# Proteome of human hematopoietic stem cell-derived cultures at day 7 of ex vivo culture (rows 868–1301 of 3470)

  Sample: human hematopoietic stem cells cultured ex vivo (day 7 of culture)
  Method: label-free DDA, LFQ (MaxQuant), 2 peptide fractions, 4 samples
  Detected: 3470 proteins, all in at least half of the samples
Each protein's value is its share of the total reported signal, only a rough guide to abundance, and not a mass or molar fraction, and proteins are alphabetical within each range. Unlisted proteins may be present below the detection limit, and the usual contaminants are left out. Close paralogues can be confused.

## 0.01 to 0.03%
Gene name,Name
AARSD1,Alanyl-tRNA editing protein Aarsd1
ABCF2,ATP-binding cassette sub-family F member 2
ACAA2,"3-ketoacyl-CoA thiolase, mitochondrial"
ACADM,"Medium-chain specific acyl-CoA dehydrogenase, mitochondrial"
ACOT13,Acyl-coenzyme A thioesterase 13
ACOT7,Cytosolic acyl coenzyme A thioester hydrolase
ACTR1A,Alpha-centractin
ADD1,Alpha-adducin
ADD2,Beta-adducin
ADK,Adenosine kinase
ADSS2,Adenylosuccinate synthetase isozyme 2
AHNAK,Neuroblast differentiation-associated protein AHNAK
AIFM1,"Apoptosis-inducing factor 1, mitochondrial"
AIMP2,Aminoacyl tRNA synthase complex-interacting multifunctional protein 2
AKR1A1,Aldo-keto reductase family 1 member A1
ALDH1A1,Aldehyde dehydrogenase 1A1
ALDH1B1,"Aldehyde dehydrogenase X, mitochondrial"
ALDH4A1,"Delta-1-pyrroline-5-carboxylate dehydrogenase, mitochondrial"
ALDH9A1,4-trimethylaminobutyraldehyde dehydrogenase
ANXA11,Annexin A11
ANXA4,Annexin A4
AP1B1,AP-1 complex subunit beta-1
AP2A1,AP-2 complex subunit alpha-1
APOD,Apolipoprotein D
ARCN1,Coatomer subunit delta
ARHGAP1,Rho GTPase-activating protein 1
ARL8B,ADP-ribosylation factor-like protein 8B
ATAD3A,ATPase family AAA domain-containing protein 3A
ATP1A1,Sodium/potassium-transporting ATPase subunit alpha-1
ATP5MK,"ATP synthase F(0) complex subunit k, mitochondrial"
ATP6V1E1,V-type proton ATPase subunit E 1
ATXN10,Ataxin-10
BCAT1,"Branched-chain-amino-acid aminotransferase, cytosolic"
BOP1,Ribosome biogenesis protein BOP1
BORCS6,BLOC-1-related complex subunit 6
BSG,Basigin
BYSL,Bystin
BZW2,eIF5-mimic protein 1
C9orf78,Splicing factor C9orf78
CACHD1,VWFA and cache domain-containing protein 1
CAPZA2,F-actin-capping protein subunit alpha-2
CAVIN2,Caveolae-associated protein 2
CBR1,Carbonyl reductase [NADPH] 1
CCAR1,Cell division cycle and apoptosis regulator protein 1
CDC123,Translation initiation factor eIF2 assembly protein
CDC5L,Cell division cycle 5-like protein
CDK2,Cyclin-dependent kinase 2
CDK2AP1/CDK2AP2,Cyclin-dependent kinase 2-associated protein 1
CELF2,CUGBP Elav-like family member 2
CEP290,Centrosomal protein of 290 kDa
CHD4,Chromodomain-helicase-DNA-binding protein 4
CHERP,Calcium homeostasis endoplasmic reticulum protein
CLASP1,CLIP-associating protein 1
CLIC2,Chloride intracellular channel protein 2
CLINT1,Clathrin interactor 1
CMC1,COX assembly mitochondrial protein homolog
CMSS1,Protein CMSS1
CNN2,Calponin-2
CNRIP1,CB1 cannabinoid receptor-interacting protein 1
COPA,Coatomer subunit alpha
COPB1,Coatomer subunit beta
COPG1,Coatomer subunit gamma-1
COPS6,COP9 signalosome complex subunit 6
COX7A2,"Cytochrome c oxidase subunit 7A2, mitochondrial"
CPNE3,Copine-3
CPT1A,"Carnitine O-palmitoyltransferase 1, liver isoform"
CRACD,Capping protein-inhibiting regulator of actin dynamics
CREB1,Cyclic AMP-responsive element-binding protein 1
CRKL,Crk-like protein
CSK,Tyrosine-protein kinase CSK
CSNK2B,Casein kinase II subunit beta
CTBP1,C-terminal-binding protein 1
CTPS1,CTP synthase 1
CTTN,Src substrate cortactin
CUL4A,Cullin-4A
CWC15,Spliceosome-associated protein CWC15 homolog
CYC1,"Cytochrome c1, heme protein, mitochondrial"
DBNL,Drebrin-like protein
DCTN1,Dynactin subunit 1
DCTN3,Dynactin subunit 3
DCUN1D1,DCN1-like protein 1
DDI2,Protein DDI1 homolog 2
DDOST,Dolichyl-diphosphooligosaccharide--protein glycosyltransferase 48 kDa subunit
DDX18,ATP-dependent RNA helicase DDX18
DDX27,Probable ATP-dependent RNA helicase DDX27
DDX42,ATP-dependent RNA helicase DDX42
DENR,Density-regulated protein
DHX30,ATP-dependent RNA helicase DHX30
DIAPH2,Protein diaphanous homolog 2
DMTN,Dematin
DNAJB1,DnaJ homolog subfamily B member 1
DNAJB11,DnaJ homolog subfamily B member 11
DNM1L,Dynamin-1-like protein
DNM2,Dynamin-2
DNMT1,DNA (cytosine-5)-methyltransferase 1
DPF2,Zinc finger protein ubi-d4
DPH5,Diphthine methyl ester synthase
DPYSL2,Dihydropyrimidinase-related protein 2
DYNC1I2,Cytoplasmic dynein 1 intermediate chain 2
DYNC1LI1,Cytoplasmic dynein 1 light intermediate chain 1
EBNA1BP2,Probable rRNA-processing protein EBP2
ECI1,"Enoyl-CoA delta isomerase 1, mitochondrial"
EDC4,Enhancer of mRNA-decapping protein 4
EHMT1,Histone-lysine N-methyltransferase EHMT1
EIF2B1,Translation initiation factor eIF2B subunit alpha
EIF2B2,Translation initiation factor eIF2B subunit beta
EIF2B5,Translation initiation factor eIF2B subunit epsilon
EIF5,Eukaryotic translation initiation factor 5
ELL2,RNA polymerase II elongation factor ELL2
EMG1,Ribosomal RNA small subunit methyltransferase NEP1
EPS15,Epidermal growth factor receptor substrate 15
ERLIN2,Erlin-2
ESYT1,Extended synaptotagmin-1
EXOSC8,Exosome complex component RRP43
FAM98B,Protein FAM98B
FBXO30,F-box only protein 30
FECH,"Ferrochelatase, mitochondrial"
FXR1,RNA-binding protein FXR1
G3BP2,Ras GTPase-activating protein-binding protein 2
GAR1,H/ACA ribonucleoprotein complex subunit 1
GCLM,Glutamate--cysteine ligase regulatory subunit
GET3,ATPase GET3
GGCT,Gamma-glutamylcyclotransferase
GIGYF2,GRB10-interacting GYF protein 2
GLS,"Glutaminase kidney isoform, mitochondrial"
GLUD1/GLUD2,"Glutamate dehydrogenase 1, mitochondrial"
GLUL,Glutamine synthetase
GMNN,Geminin
GNG5,Guanine nucleotide-binding protein G(I)/G(S)/G(O) subunit gamma-5
GNL3,Guanine nucleotide-binding protein-like 3
GNPDA1,Glucosamine-6-phosphate deaminase 1
GPX4,Phospholipid hydroperoxide glutathione peroxidase GPX4
GRHPR,Glyoxylate reductase/hydroxypyruvate reductase
GRWD1,Glutamate-rich WD repeat-containing protein 1
GTF2F1,General transcription factor IIF subunit 1
GTF3C3,General transcription factor 3C polypeptide 3
GTPBP4,GTP-binding protein 4
GYG1,Glycogenin-1
HADH,"Hydroxyacyl-coenzyme A dehydrogenase, mitochondrial"
HADHA,"Trifunctional enzyme subunit alpha, mitochondrial"
HDAC1,Histone deacetylase 1
HDLBP,Vigilin
HEMGN,Hemogen
HSPBP1,Hsp70-binding protein 1
IDE,Insulin-degrading enzyme
IK,Protein Red
IKZF1,DNA-binding protein Ikaros
IPO7,Importin-7
IQGAP1,Ras GTPase-activating-like protein IQGAP1
IQSEC1,IQ motif and SEC7 domain-containing protein 1
IST1,IST1 homolog
IVD,"Isovaleryl-CoA dehydrogenase, mitochondrial"
KCNN4,Intermediate conductance calcium-activated potassium channel protein 4
KEAP1,Kelch-like ECH-associated protein 1
KIAA1143,Uncharacterized protein KIAA1143
KIT,Mast/stem cell growth factor receptor Kit
KPNA3,Importin subunit alpha-4
LAMP2,Lysosome-associated membrane glycoprotein 2
LAMTOR4,Ragulator complex protein LAMTOR4
LARS1,"Leucine--tRNA ligase, cytoplasmic"
LGALS9/LGALS9C/LGALS9B,Galectin-9
LLPH,Protein LLP homolog
LONP1,"Lon protease homolog, mitochondrial"
LRBA,Lipopolysaccharide-responsive and beige-like anchor protein
LRRC40,Leucine-rich repeat-containing protein 40
LRRC47,Leucine-rich repeat-containing protein 47
LRRC59,Leucine-rich repeat-containing protein 59
LSM12,Protein LSM12
LSM2,U6 snRNA-associated Sm-like protein LSm2
LSM6,U6 snRNA-associated Sm-like protein LSm6
LSM7,U6 snRNA-associated Sm-like protein LSm7
LTA4H,Leukotriene A-4 hydrolase
LTV1,Protein LTV1 homolog
M6PR,Cation-dependent mannose-6-phosphate receptor
MANF,Mesencephalic astrocyte-derived neurotrophic factor
MAP2K2,Dual specificity mitogen-activated protein kinase kinase 2
MAPRE2,Microtubule-associated protein RP/EB family member 2
MCTS1,Malignant T-cell-amplified sequence 1
ME2,"NAD-dependent malic enzyme, mitochondrial"
MESD,LRP chaperone MESD
METAP1,Methionine aminopeptidase 1
METTL3,N(6)-adenosine-methyltransferase catalytic subunit METTL3
MFAP1,Microfibrillar-associated protein 1
MIX23,Protein MIX23
MKI67,Proliferation marker protein Ki-67
MPC1,Mitochondrial pyruvate carrier 1
MPHOSPH10,U3 small nucleolar ribonucleoprotein protein MPP10
MPP1,55 kDa erythrocyte membrane protein
MRE11,Double-strand break repair protein MRE11
MRPL13,Large ribosomal subunit protein uL13m
MRPL21,Large ribosomal subunit protein bL21m
MRPL43,Large ribosomal subunit protein mL43
MRPS23,Small ribosomal subunit protein mS23
MSH6,DNA mismatch repair protein Msh6
MTAP,S-methyl-5'-thioadenosine phosphorylase
MTHFD2,"Bifunctional methylenetetrahydrofolate dehydrogenase/cyclohydrolase, mitochondrial"
MYDGF,Myeloid-derived growth factor
MYH10,Myosin-10
NAA50,N-alpha-acetyltransferase 50
NAMPT,Nicotinamide phosphoribosyltransferase
NANS,N-acetylneuraminate-9-phosphate synthase
NAPRT,Nicotinate phosphoribosyltransferase
NCAPD2,Condensin complex subunit 1
NCBP1,Nuclear cap-binding protein subunit 1
NDUFAF2,NADH dehydrogenase [ubiquinone] 1 alpha subcomplex assembly factor 2
NDUFS1,"NADH-ubiquinone oxidoreductase 75 kDa subunit, mitochondrial"
NDUFS2,"NADH dehydrogenase [ubiquinone] iron-sulfur protein 2, mitochondrial"
NDUFS3,"NADH dehydrogenase [ubiquinone] iron-sulfur protein 3, mitochondrial"
NDUFS7,"NADH dehydrogenase [ubiquinone] iron-sulfur protein 7, mitochondrial"
NECAP2,Adaptin ear-binding coat-associated protein 2
NHERF1,Na(+)/H(+) exchange regulatory cofactor NHE-RF1
NHP2,H/ACA ribonucleoprotein complex subunit 2
NIBAN2,Protein Niban 2
NME7,Nucleoside diphosphate kinase homolog 7
NNT,"NAD(P) transhydrogenase, mitochondrial"
NOB1,RNA-binding protein NOB1
NOP10,H/ACA ribonucleoprotein complex subunit 3
NOP16,Nucleolar protein 16
NOP2,28S rRNA (cytosine(4447)-C(5))-methyltransferase
NOP53,Ribosome biogenesis protein NOP53
NOP56,Nucleolar protein 56
NOSIP,Nitric oxide synthase-interacting protein
NRDC,Nardilysin
NSUN2,RNA cytosine C(5)-methyltransferase NSUN2
NUDCD1,NudC domain-containing protein 1
NUFIP2,FMR1-interacting protein NUFIP2
NUMA1,Nuclear mitotic apparatus protein 1
NUP133,Nuclear pore complex protein Nup133
NUP155,Nuclear pore complex protein Nup155
NUP37,Nucleoporin Nup37
NUP50,Nuclear pore complex protein Nup50
NUP93,Nuclear pore complex protein Nup93
NUSAP1,Nucleolar and spindle-associated protein 1
NUTF2,Nuclear transport factor 2
OGT,UDP-N-acetylglucosamine--peptide N-acetylglucosaminyltransferase 110 kDa subunit
PALM2AKAP2,PALM2-AKAP2 fusion protein
PARN,Poly(A)-specific ribonuclease PARN
PARP1,Poly [ADP-ribose] polymerase 1
PCYT2,Ethanolamine-phosphate cytidylyltransferase
PDCD10,Programmed cell death protein 10
PDCD4,Programmed cell death protein 4
PDHB,"Pyruvate dehydrogenase E1 component subunit beta, mitochondrial"
PDLIM1,PDZ and LIM domain protein 1
PFDN2,Prefoldin subunit 2
PFDN6,Prefoldin subunit 6
PFKL,"ATP-dependent 6-phosphofructokinase, liver type"
PFKM,"ATP-dependent 6-phosphofructokinase, muscle type"
PHF6,PHD finger protein 6
PIN1,Peptidyl-prolyl cis-trans isomerase NIMA-interacting 1
PIN4,Peptidyl-prolyl cis-trans isomerase NIMA-interacting 4
PITPNB,Phosphatidylinositol transfer protein beta isoform
PLCH1,"1-phosphatidylinositol 4,5-bisphosphate phosphodiesterase eta-1"
PLIN2,Perilipin-2
PLRG1,Pleiotropic regulator 1
PML,Protein PML
PMPCB,Mitochondrial-processing peptidase subunit beta
PNPT1,"Polyribonucleotide nucleotidyltransferase 1, mitochondrial"
POLR1C,DNA-directed RNA polymerases I and III subunit RPAC1
POLR2H,"DNA-directed RNA polymerases I, II, and III subunit RPABC3"
PPA2,"Inorganic pyrophosphatase 2, mitochondrial"
PPID,Peptidyl-prolyl cis-trans isomerase D
PPIE,Peptidyl-prolyl cis-trans isomerase E
PPIF,"Peptidyl-prolyl cis-trans isomerase F, mitochondrial"
PPM1G,Protein phosphatase 1G
PPME1,Protein phosphatase methylesterase 1
PPP1CC,Serine/threonine-protein phosphatase PP1-gamma catalytic subunit
PPP1R12A,Protein phosphatase 1 regulatory subunit 12A
PPP1R7,Protein phosphatase 1 regulatory subunit 7
PPP1R8,Nuclear inhibitor of protein phosphatase 1
PPP4R3B,Serine/threonine-protein phosphatase 4 regulatory subunit 3B
PRKAR2A,cAMP-dependent protein kinase type II-alpha regulatory subunit
PRKAR2B,cAMP-dependent protein kinase type II-beta regulatory subunit
PRKCSH,Glucosidase 2 subunit beta
PRKDC,DNA-dependent protein kinase catalytic subunit
PRMT3,Protein arginine N-methyltransferase 3
PRPF31,U4/U6 small nuclear ribonucleoprotein Prp31
PRRC1,Protein PRRC1
PRRC2C,Protein PRRC2C
PSAT1,Phosphoserine aminotransferase
PSMD10,26S proteasome non-ATPase regulatory subunit 10
PSMD5,26S proteasome non-ATPase regulatory subunit 5
PSME1,Proteasome activator complex subunit 1
PSMF1,Proteasome inhibitor PI31 subunit
PSMG2,Proteasome assembly chaperone 2
PTGES3,Prostaglandin E synthase 3
PWP1,Periodic tryptophan protein 1 homolog
PYCR2,Pyrroline-5-carboxylate reductase 2
PYM1,Partner of Y14 and mago
QARS1,Glutamine--tRNA ligase
QDPR,Dihydropteridine reductase
QKI,KH domain-containing RNA-binding protein QKI
RAB11FIP1,Rab11 family-interacting protein 1
RAB14,Ras-related protein Rab-14
RAB5C,Ras-related protein Rab-5C
RAE1,mRNA export factor RAE1
RARS1,"Arginine--tRNA ligase, cytoplasmic"
RAVER1,Ribonucleoprotein PTB-binding 1
RBM39,RNA-binding protein 39
RCOR1,REST corepressor 1
RECQL,ATP-dependent DNA helicase Q1
RFC3,Replication factor C subunit 3
RFC4,Replication factor C subunit 4
RGS10,Regulator of G-protein signaling 10
RNF114,E3 ubiquitin-protein ligase RNF114
RO60,RNA-binding protein RO60
RPIA,Ribose-5-phosphate isomerase
RPN2,Dolichyl-diphosphooligosaccharide--protein glycosyltransferase subunit 2
RPRD1B,Regulation of nuclear pre-mRNA domain-containing protein 1B
RRM2,Ribonucleoside-diphosphate reductase subunit M2
RRP1,Ribosomal RNA processing protein 1 homolog A
RRP15,RRP15-like protein
RRP1B,Ribosomal RNA processing protein 1 homolog B
RSL24D1,Probable ribosome biogenesis protein RLP24
RSU1,Ras suppressor protein 1
RTN4,Reticulon-4
RTRAF,"RNA transcription, translation and transport factor protein"
SART1,U4/U6.U5 tri-snRNP-associated protein 1
SBDS,Ribosome maturation protein SBDS
SCFD1,Sec1 family domain-containing protein 1
SDCBP,Syntenin-1
SDE2,Splicing regulator SDE2
SDHB,"Succinate dehydrogenase [ubiquinone] iron-sulfur subunit, mitochondrial"
SEC31A,Protein transport protein Sec31A
SELENOH,Selenoprotein H
SERPINB1,Leukocyte elastase inhibitor
SFXN1,Sideroflexin-1
SH3GLB1,Endophilin-B1
SHMT1,"Serine hydroxymethyltransferase, cytosolic"
SLC1A5,Neutral amino acid transporter B(0)
SLC4A2,Anion exchange protein 2
SMARCC1,SWI/SNF complex subunit SMARCC1
SMARCC2,SWI/SNF complex subunit SMARCC2
SMARCE1,SWI/SNF-related matrix-associated actin-dependent regulator of chromatin subfamily E member 1
SMC2,Structural maintenance of chromosomes protein 2
SMC3,Structural maintenance of chromosomes protein 3
SMU1,WD40 repeat-containing protein SMU1
SNRNP200,U5 small nuclear ribonucleoprotein 200 kDa helicase
SNRNP40,U5 small nuclear ribonucleoprotein 40 kDa protein
SNRPD1,Small nuclear ribonucleoprotein Sm D1
SNX12,Sorting nexin-12
SNX5,Sorting nexin-5
SON,Protein SON
SORD,Sorbitol dehydrogenase
SPCS3,Signal peptidase complex subunit 3
SRM,Spermidine synthase
SRP54,Signal recognition particle subunit SRP54
SRP68,Signal recognition particle subunit SRP68
SRPK1,SRSF protein kinase 1
STOML2,"Stomatin-like protein 2, mitochondrial"
SUCLG2,"Succinate--CoA ligase [GDP-forming] subunit beta, mitochondrial"
SUPT5H,Transcription elongation factor SPT5
SURF6,Surfeit locus protein 6
SYF2,Pre-mRNA-splicing factor SYF2
TBCB,Tubulin-folding cofactor B
TBL1XR1,F-box-like/WD repeat-containing protein TBL1XR1
TFAM,"Transcription factor A, mitochondrial"
THOC3,THO complex subunit 3
THOP1,Thimet oligopeptidase
TIMP1,Metalloproteinase inhibitor 1
TKFC,Triokinase/FMN cyclase
TMED9,Transmembrane emp24 domain-containing protein 9
TMOD3,Tropomodulin-3
TNPO3,Transportin-3
TOMM22,Mitochondrial import receptor subunit TOM22 homolog
TOMM40,Mitochondrial import receptor subunit TOM40 homolog
TPP2,Tripeptidyl-peptidase 2
TPSAB1/TPSB2,Tryptase alpha/beta-1
TRA2A,Transformer-2 protein homolog alpha
TRIM25,E3 ubiquitin/ISG15 ligase TRIM25
TRMT10C,tRNA methyltransferase 10 homolog C
TSG101,Tumor susceptibility gene 101 protein
TSNAX,Translin-associated protein X
TTI1,TELO2-interacting protein 1 homolog
TUBG1/TUBG2,Tubulin gamma-1 chain
TWF2,Twinfilin-2
TXNDC5,Thioredoxin domain-containing protein 5
TXNDC9,Thioredoxin domain-containing protein 9
U2SURP,U2 snRNP-associated SURP motif-containing protein
UBA6,Ubiquitin-like modifier-activating enzyme 6
UBAP2,Ubiquitin-associated protein 2
UBE2K,Ubiquitin-conjugating enzyme E2 K
UBE2M,NEDD8-conjugating enzyme Ubc12
UBLCP1,Ubiquitin-like domain-containing CTD phosphatase 1
UBTF,Nucleolar transcription factor 1
UFC1,Ubiquitin-fold modifier-conjugating enzyme 1
UGGT1,UDP-glucose:glycoprotein glucosyltransferase 1
VAPA,Vesicle-associated membrane protein-associated protein A
VDAC3,Non-selective voltage-gated ion channel VDAC3
VPS52,Vacuolar protein sorting-associated protein 52 homolog
WBP11,WW domain-binding protein 11
WBP4,WW domain-binding protein 4
WDR5,WD repeat-containing protein 5
WDR77,Methylosome protein WDR77
WDR82,WD repeat-containing protein 82
XPO1,Exportin-1
YTHDF2,YTH domain-containing family protein 2
YY1,Transcriptional repressor protein YY1
ZC3H15,Zinc finger CCCH domain-containing protein 15
ZNF706,Zinc finger protein 706

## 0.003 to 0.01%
Symbol,Name
ACTN1,Alpha-actinin-1
ADISSP,Adipose-secreted signaling protein
AGPS,"Alkyldihydroxyacetonephosphate synthase, peroxisomal"
AP1G1,AP-1 complex subunit gamma-1
ARF5,ADP-ribosylation factor 5
BAG6,Large proline-rich protein BAG6
BRD4,Bromodomain-containing protein 4
CCDC86,Coiled-coil domain-containing protein 86
CHMP2B,Charged multivesicular body protein 2b
COTL1,Coactosin-like protein
CSTF1,Cleavage stimulation factor subunit 1
DCK,Deoxycytidine kinase
DCXR,L-xylulose reductase
EHD1,EH domain-containing protein 1
FTSJ3,pre-rRNA 2'-O-ribose RNA methyltransferase FTSJ3
HDAC2,Histone deacetylase 2
HGS,Hepatocyte growth factor-regulated tyrosine kinase substrate
IWS1,Protein IWS1 homolog
LCP2,Lymphocyte cytosolic protein 2
MAK16,Protein MAK16 homolog
MPO,Myeloperoxidase
MTA2,Metastasis-associated protein MTA2
MTDH,Protein LYRIC
NCAPG,Condensin complex subunit 3
RAB1B,Ras-related protein Rab-1B
RAD50,DNA repair protein RAD50
RBM17,Splicing factor 45
RBM22,Pre-mRNA-splicing factor RBM22
RBX1,E3 ubiquitin-protein ligase RBX1
SNAP29,Synaptosomal-associated protein 29
SPART,Spartin
THUMPD1,THUMP domain-containing protein 1
TMED2,Transmembrane emp24 domain-containing protein 2
TOP2A,DNA topoisomerase 2-alpha
USP10,Ubiquitin carboxyl-terminal hydrolase 10